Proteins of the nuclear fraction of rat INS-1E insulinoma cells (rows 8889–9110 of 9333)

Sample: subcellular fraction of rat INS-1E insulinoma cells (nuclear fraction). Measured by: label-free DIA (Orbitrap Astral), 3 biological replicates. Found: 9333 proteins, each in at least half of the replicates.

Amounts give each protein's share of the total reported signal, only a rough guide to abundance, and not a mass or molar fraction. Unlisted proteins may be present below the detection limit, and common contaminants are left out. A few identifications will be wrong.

Gene	Protein id	Description	Abundance (ppm)	Detected in
Syt9	Q925C0	Synaptotagmin-9	0.2	3/3
Zfp395	D3ZPR2	Zinc finger protein 395	0.2	3/3
Ap5s1	A0ABK0LBV3	Adaptor related protein complex 5 subunit sigma 1	0.2	2/3
Fbxw5	Q4KLI9	F-box/WD repeat-containing protein 5	0.2	2/3
Zfp46	A0A8I6GFA5	Zinc finger protein 436	0.2	3/3
Poc5	Q4V891	Centrosomal protein POC5	0.2	3/3
Mettl25	A0A8I6GC39	Methyltransferase like 25	0.2	2/3
Tnks2	A0A0G2JTB0	Poly [ADP-ribose] polymerase	0.2	3/3
Zbtb12	B5DFJ8	Ng35 protein	0.2	2/3
Tox3	B7SBD2	TOX high mobility group box family member 3	0.2	2/3
Ercc8	G3V7B8	ERCC excision repair 8, CSA ubiquitin ligase complex subunit	0.2	3/3
Nfkbie	Q6P780	NF-kappa-B inhibitor epsilon	0.2	2/3
Cacng6	Q8VHW7	Voltage-dependent calcium channel gamma-6 subunit	0.2	3/3
Cacng7	P62957	Voltage-dependent calcium channel gamma-7 subunit	0.2	3/3
Slc25a27	A6JJ30	Mitochondrial uncoupling protein 4	0.2	3/3
Lyrm9	B2RZD7	LYR motif-containing protein 9	0.2	2/3
Fndc10	D4A2Q0	Fibronectin type III domain-containing protein 10	0.2	3/3
Map3k13	F7FMK8	Mitogen-activated protein kinase kinase kinase 13	0.2	3/3
Trpv2	A0A0G2JSH6	Transient receptor potential cation channel, subfamily V, member 2	0.19	3/3
Paqr9	A0ABK0LBD5	Progestin and adipoQ receptor family member 9	0.19	2/3
Lins1	A0ABK0LJ11	Lines homolog 1	0.19	2/3
Slc19a1	Q62866	Reduced folate transporter	0.19	3/3
Fbln2	A0A8I6A720	Fibulin-2	0.19	3/3
Pradc1	A0A8I6A5A4	Protease-associated domain containing 1	0.19	3/3
Spata13	A0A8I6ACW7	Spermatogenesis associated 13	0.19	3/3
A0ABK0LPG7	A0ABK0LPG7	Carbonic anhydrase-related protein 11	0.19	3/3
Dusp10	D3ZBG7	Dual specificity protein phosphatase 10	0.19	3/3
Man1c1	A0A8I5ZVG8	alpha-1,2-Mannosidase	0.19	3/3
Cxcl12	Q80YV8	Stromal cell-derived factor 1	0.19	2/3
Rmi2	A0A8I6A014	RecQ-mediated genome instability protein 2	0.19	3/3
Cipc	A0A8I6B4P9	CLOCK-interacting pacemaker	0.19	3/3
Gen1	A0ABK0LR08	GEN1 Holliday junction 5' flap endonuclease	0.19	3/3
Kcnab3	Q63494	Voltage-gated potassium channel subunit beta-3	0.19	3/3
Spry3	B5DF90	Sprouty RTK signaling antagonist 3	0.19	3/3
Gabra2	P23576	Gamma-aminobutyric acid receptor subunit alpha-2	0.19	3/3
Gabrg2	P18508	Gamma-aminobutyric acid receptor subunit gamma-2	0.19	3/3
Tuba8	Q6AY56	Tubulin alpha-8 chain	0.19	3/3
Khnyn	A0ABK0LZS8	KH and NYN domain containing	0.19	3/3
Sult4a1	P63047	Sulfotransferase 4A1	0.19	3/3
Slc9a9	D4A7H1	Sodium/hydrogen exchanger 9	0.18	2/3
Swt1	D3ZHR0	Transcriptional protein SWT1	0.18	3/3
Pak5	D4A280	Serine/threonine-protein kinase PAK 5	0.18	3/3
Tamalin	Q8R4T5	General receptor for phosphoinositides 1-associated scaffold protein	0.18	3/3
Chrdl1	Q76LD0	Chordin-like protein 1	0.18	2/3
Zfp105	A0ABK0LWY9	Zinc finger protein 105	0.18	2/3
Atp1b2	P13638	Sodium/potassium-transporting ATPase subunit beta-2	0.18	3/3
Znf639	Q5PPG4	Zinc finger protein 639	0.18	3/3
Zdhhc23	Q76IC6	Palmitoyltransferase ZDHHC23	0.18	3/3
LOC108348302	A0A8I5ZKU3	Zinc finger protein 709-like	0.18	3/3
Adipor1	G3V6I6	Adiponectin receptor 1	0.18	2/3
Cln5	A0A0G2K6S0	Bis(monoacylglycero)phosphate synthase CLN5	0.17	3/3
Trim23	P36407	E3 ubiquitin-protein ligase TRIM23	0.17	2/3
Zfat	A0ABK0LAS2	Zinc finger and AT hook domain containing	0.17	3/3
Trappc6a	A0ABK0LBL2	Trafficking protein particle complex subunit 6A	0.17	2/3
Cacng2	Q71RJ2	Voltage-dependent calcium channel gamma-2 subunit	0.17	3/3
Laptm4a	A0A0G2KAV0	Lysosomal-associated transmembrane protein 4A	0.17	2/3
Armcx5	D4A548	Armadillo repeat containing, X-linked 5	0.17	3/3
Pax5	A0ABK0LPW6	Paired box 5	0.17	3/3
Hdac11	A0ABK0KYX2	Histone deacetylase 11	0.17	3/3
Zfp248	A0ABZ3NNW1	Zinc finger protein 248	0.17	3/3
Abhd5	Q6QA69	1-acylglycerol-3-phosphate O-acyltransferase ABHD5	0.17	3/3
Syt3	P40748	Synaptotagmin-3	0.17	2/3
Mphosph9	A0A8I6A131	M-phase phosphoprotein 9	0.17	3/3
E4f1	F1MAM9	Transcription factor E4F1	0.17	3/3
Kcnq1	Q9Z0N7	Potassium voltage-gated channel subfamily KQT member 1	0.17	3/3
Fam216a	Q5U1Y9	Protein FAM216A	0.17	3/3
Raver2	D3ZD78	Ribonucleoprotein, PTB-binding 2	0.17	3/3
Kcnn2	A0A0G2JUD7	Potassium calcium-activated channel subfamily N member 2	0.17	3/3
Kcnmb2	Q811Q0	Calcium-activated potassium channel subunit beta-2	0.17	2/3
ENSRNOG00000066096	A0A8I6ABV6	Zinc finger protein 431 like 5	0.17	3/3
Adcy5	A0ABK0M0B9	Adenylate cyclase type 5	0.17	3/3
Dach2	A0ABK0LJ92	Dachshund family transcription factor 2	0.16	2/3
Cdca3	Q68FW2	Cell division cycle-associated protein 3	0.16	2/3
Srd5a1	P24008	3-oxo-5-alpha-steroid 4-dehydrogenase 1	0.16	3/3
Pole4	A0ABK0L8D4	DNA polymerase epsilon 4, accessory subunit	0.16	3/3
Msrb3	A0A8I5ZZ33	Peptide-methionine (R)-S-oxide reductase	0.16	2/3
Fam222b	A0ABK0L6G3	Family with sequence similarity 222, member B	0.16	2/3
Hs6st1	D4A6E6	Heparan-sulfate 6-O-sulfotransferase	0.16	3/3
Foxp2	P0CF24	Forkhead box protein P2	0.16	3/3
Gfod2	B1WBV3	Gfo/Idh/MocA-like oxidoreductase domain containing 2	0.16	2/3
Fmnl1	A0A0G2JYU6	Formin-like 1	0.16	3/3
Kiaa0319	A0A8I5ZUN7	KIAA0319 homolog	0.16	2/3
Far2	A0ABK0KY76	Fatty acyl-CoA reductase	0.15	2/3
Pogk	A0A8I6A8F7	Pogo transposable element derived with KRAB domain	0.15	3/3
Adcy8	P40146	Adenylate cyclase type 8	0.15	3/3
Dennd4a	D4A518	DENN domain containing 4A	0.15	3/3
F3	P42533	Tissue factor	0.15	3/3
Pagr1	Q5M865	PAXIP1-associated glutamate-rich protein 1	0.15	3/3
Bpifa2f	Q63550	BPI fold containing family A, member 2F	0.15	2/3
Ankle1	D4A332	Ankyrin repeat and LEM domain containing 1	0.15	2/3
Arnt2	Q78E60	Aryl hydrocarbon receptor nuclear translocator 2	0.15	2/3
Znf692	F6WEQ6	Zinc finger protein 692	0.15	3/3
Elk3	A0A8I6AFZ2	ETS transcription factor ELK3	0.15	2/3
Dusp16	D4A3W6	Dual specificity phosphatase 16	0.15	3/3
Ska1	B0BN28	SKA complex subunit 1	0.15	2/3
Ccdc15	A0ABK0LFP4	Solute carrier family 37 member 2	0.15	3/3
Lmtk3	A0ABK0LEW9	Lemur tyrosine kinase 3	0.15	3/3
Spp2	Q62740	Secreted phosphoprotein 24	0.15	3/3
Notch2	Q9QW30	Neurogenic locus notch homolog protein 2	0.15	3/3
Ahr	A0ABK0LJH9	Aryl hydrocarbon receptor	0.14	3/3
Rnf11	A0A8I6AJA6	RING finger protein 11	0.14	3/3
Dcaf4	D4A7F7	DDB1- and CUL4-associated factor 4	0.14	3/3
Tmem151b	D3ZQW5	Transmembrane protein 151B	0.14	3/3
Arsl	Q32KK0	Steryl-sulfatase	0.14	3/3
Zmynd19	Q7TSV3	Zinc finger MYND domain-containing protein 19	0.14	3/3
Mdm2	A0A0G2JVC1	E3 ubiquitin-protein ligase Mdm2	0.14	3/3
Ccdc40	A0A0G2JUV5	Coiled-coil domain 40 molecular ruler complex subunit	0.14	2/3
Fancm	A0A0G2K7F0	RNA helicase	0.14	3/3
Bub1	D4A5D3	Mitotic checkpoint serine/threonine-protein kinase BUB1	0.14	2/3
Cul5	A0A0H2UHG3	Cullin-5	0.14	3/3
Ccnyl1	F1M4U0	Cyclin Y-like 1	0.14	3/3
Ifrd2	Q0ZFS6	Interferon-related developmental regulator 2	0.14	3/3
Foxm1	P97691	Forkhead box protein M1	0.14	2/3
Sema6b	O70141	Semaphorin-6B	0.13	3/3
Tfpi	Q02445	Tissue factor pathway inhibitor	0.13	3/3
Vps37d	B2GV76	VPS37D subunit of ESCRT-I	0.13	2/3
Mettl23	Q5RJL2	Histone-arginine methyltransferase METTL23	0.13	2/3
Cpap	A0A8I5ZNZ1	Centrosomal P4.1-associated protein	0.13	3/3
Aff2	A0ABK0LJN0	ALF transcription elongation factor 2	0.13	2/3
Cdc7	D4A8S5	Cell division cycle 7-related protein kinase	0.13	2/3
Rad54l	A0A8I6AKM5	RAD54 like	0.13	3/3
Btbd7	A0A0G2K9E3	BTB/POZ domain-containing protein 7	0.13	3/3
Zfp628	D3ZI74	Zinc finger protein 628	0.13	3/3
Klhl29	A0ABK0LUV3	Kelch-like family member 29	0.13	3/3
Tmem141	D3ZK53	Transmembrane protein 141	0.13	2/3
Tfcp2l1	D3ZHA6	Transcription factor CP2-like 1	0.13	3/3
Dusp22	D3ZC16	Dual specificity phosphatase 22	0.13	3/3
Dnmt3b	A0A8I6AVL3	DNA (cytosine-5-)-methyltransferase	0.13	3/3
Cinp	A0ABK0LBJ6	Cyclin-dependent kinase 2-interacting protein	0.13	2/3
Arid3a	A0A1W2Q6P0	AT-rich interactive domain-containing protein 3	0.13	3/3
Prelid3b	Q6P9U4	PRELI domain containing protein 3B	0.13	2/3
Prmt6	D4A307	Protein arginine N-methyltransferase 6	0.13	2/3
Rab15	P35289	Ras-related protein Rab-15	0.13	3/3
Sav1	A4V8B4	Protein salvador homolog 1	0.13	3/3
Zdhhc12	Q6DGF5	Palmitoyltransferase ZDHHC12	0.12	3/3
Zdhhc18	Q2TGJ1	Palmitoyltransferase ZDHHC18	0.12	3/3
Gins3	D3Z9I4	DNA replication complex GINS protein PSF3	0.12	2/3
Dgcr6	F7FP83	DiGeorge syndrome critical region gene 6	0.12	3/3
C16h19orf44	A0A8L2UKS5	Similar to human chromosome 19 open reading frame 44	0.12	2/3
Rnft2	A0ABK0LKB5	Ring finger protein, transmembrane 2	0.12	2/3
Runx1t1	A0A0G2K0G0	RUNX1 partner transcriptional co-repressor 1	0.12	3/3
Bri3	Q5PPK1	Membrane protein BRI3	0.12	3/3
Podxl	Q9WTQ2	Podocalyxin	0.12	3/3
Nxpe3	A0A0G2JYZ2	Neurexophilin and PC-esterase domain family, member 3	0.12	3/3
Txnl4b	Q5FVI5	Thioredoxin-like protein	0.12	2/3
Lrrc24	F7ENR3	Leucine rich repeat containing 24	0.12	2/3
Fancf	F1M0R6	FA complementation group F	0.12	3/3
Ankrd26	M0R3T8	Ankyrin repeat domain containing 26	0.12	3/3
Slc35f5	A0A8I6ANK8	Solute carrier family 35 member F5	0.12	3/3
Nsun3	A0A8I6AA97	NOP2/Sun RNA methyltransferase 3	0.12	3/3
Asxl1	A0A8I6GKY0	ASXL transcriptional regulator 1	0.12	3/3
Mettl8	D3ZFN6	tRNA N(3)-cytidine methyltransferase	0.12	3/3
Tigd3	D3ZS21	Tigger transposable element derived 3	0.12	2/3
Gpr137b	D3ZK26	G protein-coupled receptor 137B	0.12	2/3
Atxn7l1	F1M9V0	Ataxin 7-like 1	0.11	2/3
Tmem59l	A0A0H2UHT4	Transmembrane protein 59-like	0.11	3/3
Plxna2	D3ZWP6	Plexin-A2	0.11	2/3
Dmac2l	Q5XIM4	ATP synthase subunit s, mitochondrial	0.11	3/3
Abca7	A0A8I6A4A6	ATP-binding cassette sub-family A member 7	0.11	3/3
Ip6k2	Q9R0U1	Inositol hexakisphosphate kinase 2	0.11	3/3
Mfsd4a	A0A0G2K6P5	Major facilitator superfamily domain-containing protein 4A	0.11	3/3
F8	D3ZEB1	Coagulation factor VIII	0.11	3/3
Harbi1	B0BN95	Putative nuclease HARBI1	0.11	3/3
Crebzf	A0A8I6G6F0	CREB/ATF bZIP transcription factor	0.11	3/3
Zbtb25	A6HCA4	Zinc finger and BTB domain-containing protein 25	0.11	3/3
Ubox5	F7F9W0	U-box domain containing 5	0.11	3/3
Hoxc6	G3V841	Homeo box C6	0.11	3/3
Tubb1	M0R8B6	Tubulin beta chain	0.11	3/3
Fam124a	A0A0G2JV50	Family with sequence similarity 124 member A	0.11	3/3
Eif2ak1	A0A8I6G5F3	Eukaryotic translation initiation factor 2-alpha kinase 1	0.11	2/3
Btbd3	A0A8I6AIZ4	BTB domain containing 3	0.11	3/3
Abhd3	D4A3D4	Phospholipase ABHD3	0.11	2/3
Slc9b2	A0ABK0L947	Solute carrier family 9 member B2	0.11	2/3
Enox1	A0A8I6G7S4	Ecto-NOX disulfide-thiol exchanger 1	0.11	3/3
Brinp1	G3V6Q9	BMP/retinoic acid-inducible neural-specific protein 1	0.11	3/3
Tet1	F1LUQ3	Methylcytosine dioxygenase TET	0.11	2/3
Inafm2	A0ABK0M0V1	InaF motif containing 2	0.1	3/3
ENSRNOG00000065440	A0A8I6ARM2	Uncharacterized protein	0.1	3/3
Spsb3	A0A0G2JZI4	SPRY domain-containing SOCS box protein 3	0.1	3/3
Spred3	A0ABK0LXY1	Sprouty-related, EVH1 domain containing 3	0.1	3/3
Colgalt2	D3Z9Z7	Collagen beta(1-O)galactosyltransferase 2	0.1	2/3
Cldn7	Q9Z1L1	Claudin-7	0.1	3/3
Camta1	A0ABK0LCL7	Calmodulin binding transcription activator 1	0.1	3/3
Ppp1r26	D3ZPW4	Protein phosphatase 1, regulatory subunit 26	0.1	3/3
Mcrip2	A0A8I6A8M7	MAPK regulated co-repressor interacting protein 2	0.1	2/3
Grhl1	A0A0G2JTY1	Grainyhead-like transcription factor 1	0.099	3/3
Ssbp4	A0A8I6G3T8	Single stranded DNA binding protein 4	0.099	3/3
Rab20	D4AAE6	Ras-related protein Rab-20	0.099	2/3
Tdp1	Q4G056	Tyrosyl-DNA phosphodiesterase 1	0.099	3/3
Foxj2	A0A0G2JW18	Forkhead box J2	0.098	3/3
Etfrf1	D4AD58	Electron transfer flavoprotein regulatory factor 1	0.098	2/3
Itga1	P18614	Integrin alpha-1	0.096	3/3
Slc2a9	D4A237	Solute carrier family 2 member 9	0.095	3/3
Zfp641	D4A704	Zinc finger protein 641	0.094	3/3
Mospd1	Q5RJS6	Motile sperm domain-containing protein 1	0.094	3/3
Fam199x	A0ABK0LHL0	Family with sequence similarity 199, X-linked	0.093	3/3
Hoxc13	D3ZKV8	Homeobox C13	0.093	3/3
Rhoq	Q9JJL4	Rho-related GTP-binding protein RhoQ	0.093	2/3
Syt14	A0A8I6ALQ7	Synaptotagmin 14	0.093	3/3
Zfp775	A0A8I6AAN4	Zinc finger protein 775	0.092	3/3
Spring1	D3ZTN6	SREBP regulating gene protein	0.091	2/3
Tmem184c	Q810F5	Transmembrane protein 184C	0.09	3/3
Prelid3a	D3ZAN9	PRELI domain containing 3A	0.09	3/3
Spire2	G3V870	Spire-type actin nucleation factor 2	0.089	3/3
Sprtn	D3ZVU1	DNA-dependent metalloprotease SPRTN	0.089	3/3
Serpine1	P20961	Plasminogen activator inhibitor 1	0.089	2/3
Gal3st1	D3ZCT9	Galactose-3-O-sulfotransferase 1	0.089	2/3
Gas7	O55148	Growth arrest-specific protein 7	0.088	2/3
Dpp10	Q6Q629	Inactive dipeptidyl peptidase 10	0.088	3/3
Slc30a4	O55174	Probable proton-coupled zinc antiporter SLC30A4	0.087	3/3
Ripk4	D4AAK5	Receptor-interacting serine/threonine-protein kinase 4	0.087	3/3
Hipk2	A0ABK0LJV6	Homeodomain interacting protein kinase 2	0.087	3/3
Cry1	Q32Q86	Cryptochrome-1	0.087	3/3
Nus1	D3ZFM4	Dehydrodolichyl diphosphate synthase complex subunit NUS1	0.086	3/3
C8h15orf39	A0ABK0LTP8	Similar to human chromosome 15 open reading frame 39	0.086	2/3
Camta2	A0A8I6A2R7	Calmodulin binding transcription activator 2	0.086	3/3
Shisal1	A0ABK0KYG3	Shisa N-terminal domain-containing protein	0.086	3/3
Mfsd13a	A0A8I5ZRA8	Major facilitator superfamily domain containing 13A	0.086	2/3
Kcnip3	Q9JM47	Calsenilin	0.085	3/3
Mycl	G3V7T4	MYCL proto-oncogene, bHLH transcription factor	0.085	3/3
Lypd1	Q66H42	Ly6/PLAUR domain-containing protein 1	0.084	3/3
Nedd9	A0A0G2JZL7	Enhancer of filamentation 1	0.084	3/3